## Small molecules identified in pickled zucchini by LC-MS/MS

Pickled zucchini (green squash) was extracted with ethanol and analysed by reversed-phase liquid chromatography with tandem mass spectrometry in positive ion mode, as part of a survey of fermented foods. Compounds were named by matching their fragment spectra against reference libraries, so the list is a small and tentative subset of what the food contains.

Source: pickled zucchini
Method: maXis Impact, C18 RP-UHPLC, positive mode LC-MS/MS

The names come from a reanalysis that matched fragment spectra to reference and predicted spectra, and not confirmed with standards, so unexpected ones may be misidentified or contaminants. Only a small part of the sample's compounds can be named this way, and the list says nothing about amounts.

Phenylalanine
Piperanine
Piperine
Piperylin
Sinapine
Skimmianine
Tryptophan
Tyrosine
Xanthoxylin

Piperine, piperanine and piperylin are amide alkaloids of black pepper, and sinapine is a choline ester abundant in mustard seed, so these most likely come from pickling spices rather than from the squash itself. Skimmianine and xanthoxylin are typical of plants in the citrus family such as Sichuan pepper, which would also point to a spice, although identifications from library matching alone remain tentative. The aromatic amino acids phenylalanine, tyrosine and tryptophan are common in plant tissue and can also be released by protein breakdown during fermentation.